## Plasmodium falciparum PF3D7_0215400 (Uncharacterized protein)

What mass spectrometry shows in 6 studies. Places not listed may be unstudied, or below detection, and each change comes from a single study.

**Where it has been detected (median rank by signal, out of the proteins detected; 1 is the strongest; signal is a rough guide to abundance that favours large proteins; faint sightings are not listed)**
* cultured cells (Plasmodium falciparum with Homo sapiens) — no. 850 of 2600 (1 study)
* cultured cells — no. 2000 of 3800 (2 studies, 1500 to 2500)
* gametocytes — no. 2600 of 4300 (1 study)
* asexual blood stage (Plasmodium falciparum with Homo sapiens) — no. 3400 of 5900 (1 study)

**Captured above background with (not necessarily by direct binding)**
* rapalog vs no rapalog (C-terminal miniTurbo) — streptavidin pull-downs from asynchronous blood-stage Plasmodium falciparum parasites with endogenously tagged AP4 mu subunit and C-terminally fused miniTurbo — 2.2× (n=2)
* rapalog-induced miniTurbo recruitment to PfVPS13L1 vs no rapalog — streptavidin pull-downs from Plasmodium falciparum 3D7 blood-stage parasites expressing 2xFKBP-tagged PfVPS13L1 and FRB-miniTurbo — 2× (n=3)